**Rattus norvegicus Nexn, Nexilin**

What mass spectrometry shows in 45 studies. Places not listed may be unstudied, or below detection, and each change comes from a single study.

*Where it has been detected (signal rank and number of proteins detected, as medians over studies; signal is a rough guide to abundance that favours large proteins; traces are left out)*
primitive heart tube [no. 250 of 7100 (1 study)]
atrial cardiomyocytes [no. 210 of 4400 (1 study)]
cardiomyocytes [no. 350 of 3500 (4 studies, 190 to 1500)]
skeletal muscle [no. 330 of 2600 (2 studies, 130 to 530)]
heart ventricle [no. 340 of 2100 (1 study)]
heart [no. 470 of 3100 (12 studies, middle half 290 to 720)]
lung [no. 620 of 5100 (3 studies, 170 to 1200)]
left atrium [no. 720 of 5600 (1 study)]
right ventricle [no. 540 of 3200 (2 studies, 110 to 980)]
right atrium [no. 740 of 5700 (1 study)]
cardiomyocyte-neuron co-culture [no. 530 of 2500 (1 study)]
heart left ventricle [no. 660 of 3300 (4 studies, 380 to 1300)]
spleen [no. 620 of 2600 (1 study)]
muscle [no. 500 of 1400 (1 study)]
bone marrow mesenchymal stromal cells [no. 1200 of 7300 (1 study)]
testis [no. 1300 of 4200 (2 studies, 990 to 1700)]
nucleus accumbens [no. 1700 of 5900 (2 studies, 1200 to 2200)]
plantaris muscle [no. 760 of 1100 (1 study)]
spinal cord [no. 1900 of 6600 (3 studies, 1800 to 4500)]
left ventricle [no. 1900 of 5400 (1 study)]
kidney [no. 2000 of 5100 (5 studies, 1000 to 4500)]
brain [no. 1700 of 2800 (3 studies, 700 to 5600)]
heart primordium [no. 2700 of 7200 (1 study)]
PC12 cells [no. 2500 of 3900 (1 study)]
glomerulus [no. 3900 of 6200 (1 study)]

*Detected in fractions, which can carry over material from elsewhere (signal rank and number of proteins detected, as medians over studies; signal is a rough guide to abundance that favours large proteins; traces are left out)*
right ventricle, mitochondria [no. 360 of 2500 (1 study)]
cardiomyocytes, membranes and myofilaments [no. 420 of 1500 (1 study)]

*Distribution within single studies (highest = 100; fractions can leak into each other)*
right atrium 100, left atrium 94, right ventricle 68, left ventricle 24
heart 100, skeletal muscle 67, lung 31, brain 9, down to testis 4
skeletal muscle 100, lung 82, testis 24, kidney 20

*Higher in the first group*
after vs before heartbeat initiation at E10.0 [heart primordia of Wistar rat embryos at embryonic day 10.0]: 1.7x (n=3)
1 day of differentiation vs undifferentiated myoblasts [membrane-enriched fraction of rat L6 myoblast cell line differentiated into myotubes]: 1.5x (n=3)
3 days of differentiation vs undifferentiated myoblasts [membrane-enriched fraction of rat L6 myoblast cell line differentiated into myotubes]: 2.2x (n=3)
7-day myotubes vs undifferentiated myoblasts [membrane-enriched fraction of rat L6 myoblast cell line differentiated into myotubes]: 4.4x (n=3)

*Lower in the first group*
Tbx18 transduction vs GFP transduction [neonatal rat ventricular myocytes in culture]: 1.7x (n=5)

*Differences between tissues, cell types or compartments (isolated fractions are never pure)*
cardiac fibroblasts vs cardiomyocytes [Rattus norvegicus]: quantified only in cardiomyocytes (n=3)
defect callus with scaffold vs contralateral bone, diabetic rats, 21 days [femoral bone tissue of rats]: 1.7x higher (n=4)
kidney vs lung [Rattus norvegicus]: 7.1x lower (n=8, technical repeats)
left atrium vs left ventricle [heart tissue of rats]: 4x higher (n=3)
liver vs brain [Rattus norvegicus]: 2.6x higher (n=8, technical repeats)
lung vs kidney [Rattus norvegicus]: 3.9x higher (n=4)
leg muscle vs kidney [Rattus norvegicus]: 5.6x higher (n=4)

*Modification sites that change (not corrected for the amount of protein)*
S330 phosphorylation (Q9Z2J4): DNP vs untreated [differentiated rat L6 myotubes]: 1.7x lower (n=4)
S330 phosphorylation (Q9Z2J4): aripiprazole vs untreated [differentiated rat L6 myotubes]: 1.6x higher (n=4)
S422 phosphorylation (Q9Z2J4): hyperosmotic stress vs untreated [differentiated rat L6 myotubes]: 1.8x higher (n=3)